# ligA1 (DNA ligase 1) in Streptomyces coelicolor

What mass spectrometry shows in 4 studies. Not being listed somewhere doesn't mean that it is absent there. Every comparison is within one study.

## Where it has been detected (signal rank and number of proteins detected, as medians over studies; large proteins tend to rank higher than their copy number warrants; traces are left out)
  cultured cells: rank 730 of 1900 (4 studies, 560 to 930)

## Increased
  strain 2H1A vs wild type, in Streptomyces coelicolor colonies grown on SFM agar: 1.5× (n=3)
  strain 2H1I vs wild type, in Streptomyces coelicolor colonies grown on SFM agar: 1.9× (n=3)
  strain 8H1B vs wild type, in Streptomyces coelicolor colonies grown on SFM agar: 1.6× (n=3)
  strain 9H1B vs wild type, in Streptomyces coelicolor colonies grown on SFM agar: 1.5× (n=3)